## Compounds identified in an ethanol extract of white tea (Camellia sinensis)

A commercial white tea (Rose Peony style) was extracted with ethanol and analysed by reversed-phase liquid chromatography with tandem mass spectrometry in positive ion mode, with compounds named by library matching of fragment spectra. White tea is made from young buds and leaves that are withered and dried with little processing.

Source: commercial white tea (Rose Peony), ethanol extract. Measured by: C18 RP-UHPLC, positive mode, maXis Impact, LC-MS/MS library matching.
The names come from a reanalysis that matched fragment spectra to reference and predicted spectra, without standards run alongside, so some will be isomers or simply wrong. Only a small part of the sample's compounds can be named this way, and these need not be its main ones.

- 5'-Deoxy-5'-(methylsulfinyl)adenosine
- Phenylalanine
- Tetrahydroharman-3-carboxylic acid
- Theobromine
- Tryptophan
- Tyrosine

Aromatic amino acids and theobromine dominate the matches. Tetrahydroharman-3-carboxylic acid is a tetrahydro-beta-carboline that forms from tryptophan and acetaldehyde during food processing and storage, and it is found in many plant-derived foods.